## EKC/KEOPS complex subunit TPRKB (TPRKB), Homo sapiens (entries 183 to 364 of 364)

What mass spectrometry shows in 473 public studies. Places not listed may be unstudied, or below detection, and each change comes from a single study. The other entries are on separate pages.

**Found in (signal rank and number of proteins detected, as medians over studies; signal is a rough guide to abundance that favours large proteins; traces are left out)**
- SK-MEL-2 cells — rank 3600 of 6600 (1 study)
- vertebra — rank 3300 of 5700 (1 study)
- skin fibroblasts — rank 3300 of 5700 (3 studies, 2600 to 4000)
- Capan-2 cells — rank 3100 of 4900 (1 study)
- KG-1 cells — rank 3400 of 6000 (1 study)
- HPNE cells — rank 3100 of 4900 (1 study)
- 22Rv1 cells — rank 3600 of 6700 (3 studies, 2800 to 4700)
- iPSC-derived neurons — rank 3600 of 6600 (3 studies, 2300 to 4600)
- colon organoids — rank 3700 of 6800 (1 study)
- patient-derived glioblastoma cells — rank 2800 of 4100 (1 study)
- MCF-7 cells — rank 3800 of 7200 (9 studies, middle half 2900 to 4200)
- THP-1 cells (Homo sapiens with Semliki Forest virus) — rank 3100 of 4900 (1 study)
- keratinocytes — rank 2900 of 4300 (1 study)
- lung adenocarcinoma cells — rank 3800 of 7100 (2 studies, 3500 to 4000)
- RS4;11 cells — rank 3400 of 5800 (1 study)
- pancreatic islets — rank 3700 of 6900 (1 study)
- iPSC-derived cardiac cells — rank 3700 of 6800 (1 study)
- A375 cells — rank 3500 of 6200 (7 studies, 2500 to 6100)
- ERα-CALUX cells — rank 3100 of 4700 (1 study)
- pelvis — rank 3300 of 5400 (1 study)
- DKFZ-BT66 cells — rank 3400 of 5700 (1 study)
- ME-1 cells — rank 3400 of 5800 (1 study)
- kidney cortex — rank 3600 of 6200 (1 study)
- SK-N-BE(2) cells — rank 3700 of 6800 (2 studies, 3200 to 4200)
- KG-1a cells — rank 3500 of 6000 (1 study)
- OCI-AML2 cells — rank 3300 of 5200 (2 studies, 2800 to 3800)
- cervical squamous cell carcinoma cells — rank 3600 of 6300 (1 study)
- cancer cell lines — rank 3800 of 6900 (2 studies, 2500 to 5100)
- SU.86.86 cells — rank 4000 of 7900 (1 study)
- blastocyst — rank 3500 of 5800 (1 study)
- granulosa cells — rank 3100 of 4600 (1 study)
- left ventricle — rank 3400 of 5600 (2 studies, 3300 to 3500)
- T-REx-293 cells — rank 4300 of 8900 (1 study)
- A673 cells — rank 3700 of 6300 (1 study)
- LGG275 astrocytoma cells — rank 3400 of 5300 (1 study)
- SUM159PT cells — rank 3400 of 5500 (3 studies, 2500 to 4200)
- SIG-M5 cells — rank 3500 of 5800 (1 study)
- stem cell-derived islets — rank 3200 of 4700 (1 study)
- ovarian tumor — rank 4000 of 7300 (3 studies, 2500 to 4400)
- MIA PaCa-2 cells — rank 3800 of 6800 (3 studies, 3300 to 4600)
- LS180 cells — rank 4800 of 11000 (1 study)
- THP-1 macrophages (Homo sapiens with Vaccinia virus) — rank 3900 of 7200 (1 study)
- DKFZ-BT40 cells — rank 3500 of 5600 (1 study)
- low-grade serous ovarian carcinoma cell lines — rank 3500 of 5500 (1 study)
- SH-SY5Y cells — rank 4100 of 7500 (9 studies, middle half 4000 to 4400)
- SNU-C5 cells — rank 4200 of 8000 (1 study)
- T47D cells — rank 3700 of 6400 (2 studies, 3500 to 3900)
- GAMG cells — rank 3900 of 7000 (2 studies, 3000 to 4800)
- SNU-C5 cells (Homo sapiens with Escherichia coli) — rank 4500 of 9100 (1 study)
- 1BR3-hTERT cells — rank 4000 of 7400 (1 study)
- Huh7 cells — rank 4200 of 8200 (3 studies, 3700 to 4700)
- PLB-985 cells — rank 3600 of 5900 (1 study)
- umbilical vein endothelial cells — rank 3600 of 5900 (2 studies, 3400 to 3800)
- HUVEC — rank 4100 of 7500 (4 studies, 2500 to 4500)
- cortical organoids — rank 3300 of 4900 (1 study)
- HEK293 Flp-In cells — rank 4300 of 8400 (1 study)
- skin — rank 3400 of 5100 (2 studies, 3300 to 3500)
- A549 cells — rank 4100 of 7500 (12 studies, middle half 3600 to 4800)
- Mono-Mac-6 cells — rank 3700 of 6000 (1 study)
- glioma stem cells — rank 4400 of 8500 (2 studies, 3800 to 4900)
- jejunal enteroids — rank 3900 of 6700 (1 study)
- OCI-AML3 cells — rank 3400 of 5100 (2 studies, 2600 to 4200)
- Caco-2 cells (Homo sapiens with Severe acute respiratory syndrome coronavirus 2) — rank 3400 of 4900 (1 study)
- breast tumor — rank 3600 of 5700 (2 studies, 2700 to 4600)
- HCT116 cells — rank 4000 of 6700 (13 studies, middle half 2500 to 4600)
- medulloblastoma — rank 4100 of 7200 (1 study)
- Burkitt lymphoma tumor — rank 3400 of 4900 (1 study)
- Kasumi-1 cells — rank 3800 of 5900 (1 study)
- NALM-6 cells — rank 4400 of 8100 (1 study)
- HaCaT cells (Homo sapiens with Human alphaherpesvirus 1) — rank 3700 of 5800 (1 study)
- TEX cells — rank 4000 of 6800 (1 study)
- VCaP cells — rank 4100 of 7100 (1 study)
- UM-UC-3 cells — rank 3500 of 5200 (1 study)
- NCI-H1975 cells — rank 4400 of 7900 (1 study)
- induced pluripotent stem cells — rank 4300 of 7800 (10 studies, middle half 3800 to 4900)
- BLM cells — rank 4400 of 7700 (1 study)
- dermal fibroblasts — rank 3800 of 5900 (3 studies, 2400 to 5500)
- OCI-AML5 cells — rank 3800 of 5900 (1 study)
- U937 cells — rank 3600 of 5400 (4 studies, 1900 to 4000)
- cerebral organoids — rank 4200 of 7200 (4 studies, 3500 to 5100)
- tumor pericytes — rank 3700 of 5600 (1 study)
- iPSC-derived neuronal cells — rank 4400 of 7600 (1 study)
- PNT1A cells — rank 3600 of 5300 (1 study)
- SKOV3-IP1 cells — rank 4000 of 6300 (1 study)
- Caco-2 cells — rank 3600 of 5200 (1 study)
- SK-MEL-28 cells — rank 5200 of 11000 (1 study)
- A549 cells (Homo sapiens with Simian adenovirus Y25 with Severe acute respiratory syndrome coronavirus 2) — rank 4000 of 6400 (1 study)
- SET-2 cells — rank 3900 of 5900 (1 study)
- MM6 cells — rank 3900 of 5900 (1 study)
- right atrium — rank 3700 of 5300 (1 study)
- GP2d cells — rank 4000 of 6200 (1 study)
- ARPE-19 cells — rank 4600 of 8300 (1 study)
- SK-MEL-147 cells — rank 4600 of 8000 (1 study)
- iPSC-derived astrocytes (Homo sapiens with JC polyomavirus) — rank 4500 of 7600 (1 study)
- jejunal enterocytes — rank 4000 of 6200 (1 study)
- KM12 cells — rank 4200 of 6700 (1 study)
- SKM-1 cells — rank 4000 of 6000 (1 study)
- enteroids — rank 4100 of 6300 (1 study)
- OV81.2 cells — rank 4400 of 7200 (1 study)
- HAP1 cells — rank 4400 of 7100 (7 studies, 2600 to 4800)
- glioblastoma — rank 4700 of 8300 (2 studies, 4300 to 5200)
- MD55A3 cells — rank 4600 of 7700 (1 study)
- U251 cells — rank 4300 of 6600 (2 studies, 3800 to 4800)
- myocardium — rank 4100 of 6000 (1 study)
- HFFF-TERT fibroblasts (Homo sapiens with Vaccinia virus) — rank 4400 of 6900 (2 studies, 4000 to 4800)
- fibroblasts (Homo sapiens with Human betaherpesvirus 5) — rank 4400 of 6900 (1 study)
- WM239A cells — rank 4500 of 7200 (1 study)
- U1 cells (Homo sapiens with Human immunodeficiency virus 1) — rank 4300 of 6400 (1 study)
- NB4 cells — rank 4100 of 6000 (1 study)
- A549-hACE2 cells (Homo sapiens with Severe acute respiratory syndrome coronavirus 2) — rank 4400 of 6700 (1 study)
- MEL202 R625G-DEG cells — rank 4800 of 7900 (1 study)
- A549-hACE2 cells — rank 4400 of 6700 (1 study)
- placenta barrier model — rank 4600 of 7000 (1 study)
- LS1034 cells — rank 4900 of 7900 (1 study)
- CD8+ CAR-T cells — rank 4400 of 6400 (1 study)
- LM2 cells — rank 4700 of 7400 (1 study)
- skin organoid epidermis — rank 4600 of 7100 (1 study)
- GSC456 glioblastoma stem cells — rank 4600 of 7000 (1 study)
- white matter — rank 4600 of 6900 (1 study)
- mesenchymal stem cells — rank 4700 of 7200 (2 studies)
- pancreatic tumor — rank 5100 of 8200 (2 studies, 4300 to 5800)
- LNCaP AI cells — rank 4600 of 6700 (1 study)
- LPS141 cells — rank 4600 of 6600 (1 study)
- liver metastasis — rank 4700 of 7000 (1 study)
- head and neck squamous cell carcinoma tumor — rank 5400 of 9200 (1 study)
- Ewing sarcoma cells — rank 4900 of 7300 (1 study)
- fibroblasts — rank 4800 of 7200 (2 studies, 4600 to 5000)
- iPSC-derived endothelial cells — rank 4700 of 6700 (1 study)
- D283 Med cells — rank 5600 of 9600 (1 study)
- induced neurons — rank 5400 of 8700 (2 studies, 4500 to 6200)
- osteosarcoma cells — rank 4800 of 7100 (1 study)
- BE(2)-C cells — rank 5100 of 7400 (1 study)
- OCI-Ly1 cells — rank 5300 of 7900 (1 study)
- iPSC-derived neural cells — rank 5500 of 8300 (1 study)
- foreskin fibroblasts — rank 5700 of 8800 (1 study)
- embryoid bodies — rank 6000 of 9500 (1 study)
- kidney tubular epithelial cells — rank 5900 of 9200 (1 study)
- prefrontal cortex — rank 5700 of 8500 (1 study)
- JJN-3 cells — rank 5900 of 8400 (1 study)

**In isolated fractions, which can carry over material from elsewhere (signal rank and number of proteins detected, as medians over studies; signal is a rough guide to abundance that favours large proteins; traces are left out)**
- IMR-90 cells, soluble fraction — rank 1600 of 7100 (1 study)

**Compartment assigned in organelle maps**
- cytosol, including cytoskeleton — HCC827 cells, U251 cells
- cytosol — HEK293 cells, CFBE41o- cells

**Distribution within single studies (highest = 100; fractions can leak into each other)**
- SH-4 cells 100, SK-MEL-3 cells 73, RPMI-7951 cells 73, SK-MEL-1 cells 69, down to A375 cells 47
- COR-L24 cells 100, KYSE-270 cells 66, TT cells 42, SU.86.86 cells 34
- Jurkat cells 100, HEK293T cells 60, SK-N-AS cells 58, CAL-33 cells 47
- pelvis 100, vertebra 73, skull 43
- HuH-1 cells 100, HLE cells 87, HLF cells 84, SNU-182 cells 80, down to Huh7 cells 33
- NCI-H2030 cells 100, NCI-H1975 cells 82, BLM cells 79, SK-MEL-147 cells 71, down to A431 cells 30
- AsPC-1 cells 100, HPAC cells 99, PANC-1 cells 48, MIA PaCa-2 cells 38, down to Panc 10.05 cells 9
- HuH-1 cells 100, HLE cells 86, HLF cells 83, SNU-182 cells 80, down to Huh7 cells 33

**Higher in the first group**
- human A549 cells | NS1 G184R vs NS1 G184 virus (F103/M106 background) | 1.5-fold (n=6)
- human Calu-3 cells | SARS-CoV-2 infection (24 h) vs mock | 1.5-fold (n=3)
- human fibroblast cells | Sendai virus (4 h) vs uninfected | 1.5-fold (n=2)
- human fibroblast cells | Sendai virus (6 h) vs uninfected | 1.6-fold (n=2)
- human fibroblast cells | Sendai virus (8 h) vs uninfected | 1.8-fold (n=2)
- human HEK293T cells | MG132 vs DMSO in cysteine-free medium | 3-fold (n=4)
- immature hepatocytes (day 16 of differentiation) derived from human embryonic stem cells | HNF4A DNA-binding domain deletion vs wild type, at day 16 | 1.8-fold (n=4)
- human K562 cells with SNORD98 gene inactivated | PMA vs untreated, in SNORD98-inactivated cells | 1.6-fold (n=4)
- human SH-SY5Y neuroblastoma cells | retinoic acid (7 days) vs vehicle | 1.8-fold (n=3)
- human U251 glioblastoma cells under continuous temozolomide treatment | temozolomide for 6 days vs untreated | 1.8-fold (n=5)

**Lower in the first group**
- human HMC3 microglial cells | narciclasine (24 h) vs DMSO | 1.6-fold (n=3)
- human HMC3 microglial cells | Torin2 (24 h) vs DMSO | 1.7-fold (n=3)
- human iPSC-derived NGN2-induced glial-free excitatory neurons (igNeurons) differentiated from iPSCs | 9 days of differentiation vs undifferentiated iPSCs | 1.6-fold (n=3)
- human iPSC-derived NGN2-induced glial-free excitatory neurons (igNeurons) differentiated from iPSCs | day 40 neurons vs undifferentiated iPSCs | 1.5-fold (n=3)
- human induced pluripotent stem cells differentiated into keratinocytes in culture | day 17 of differentiation vs day 0 | 1.5-fold (n=5)
- human KOLF2.1J iPSCs differentiated into neurons in culture | day 7 of neuronal differentiation vs undifferentiated iPSCs | 1.9-fold (n=5)
- human KOLF2.1J iPSCs differentiated into neurons in culture | day 21 of neuronal differentiation vs undifferentiated iPSCs | 1.6-fold (n=5)
- human KOLF2.1J iPSCs differentiated into neurons in culture | day 28 of neuronal differentiation vs undifferentiated iPSCs | 1.9-fold (n=5)
- human Ff-I01 iPSCs differentiated into hepatocyte-like cells in 2D culture | day 13 of differentiation vs day 0 iPSCs | 1.9-fold (n=3)
- human Ff-I01 iPSCs differentiated into hepatocyte-like cells in 2D culture | day 17 of differentiation vs day 0 iPSCs | 3.8-fold (n=2)
- human Ff-I01 iPSCs differentiated into hepatocyte-like cells in 2D culture | day 21 of differentiation vs day 0 iPSCs | 1.8-fold (n=3)
- culture supernatant of human THP-1 cells | TNF plus cycloheximide (4 h) vs before treatment | 1.9-fold (n=4)
- culture supernatant of human THP-1 cells | TNF plus cycloheximide (24 h) vs before treatment | 1.6-fold (n=4)

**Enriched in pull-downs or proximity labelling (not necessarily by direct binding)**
- pull-downs with recombinant K57A-Rlig1 from lysates of human HEK293 Rlig1-knockout cells vs pull-downs with beads alone from lysates of human HEK293 Rlig1-knockout cells | K57A-Rlig1 pull-down vs bead control, unstressed cells | 5.1-fold (n=3)
- anti-FLAG pull-downs from human HEK293T cells | FLAG-USP19 pull-down vs FLAG-MXRA8 pull-down | 4.3-fold (n=4)

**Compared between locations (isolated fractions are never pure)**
- Homo sapiens CD4+ T cells | nucleus vs cytosol, resting cells | 4.4-fold lower (n=3)
- Homo sapiens CD4+ T cells | membrane/organelle fraction vs cytosol, resting cells | 2.6-fold lower (n=3)
- Homo sapiens | HLE cells vs PH5CH hepatocytes | 1.6-fold higher (n=3)
- Homo sapiens | hiPS cells vs HEK293 cells, both carrying inducible KRAB-dCas9 | 2.2-fold lower (n=3)
- Homo sapiens | ductal organoids vs exocrine tissue | 5.3-fold lower (n=2)
- Homo sapiens | skull vs pelvis | 2.2-fold lower (n=15)
- Homo sapiens | skull vs vertebra | 1.7-fold lower (n=15)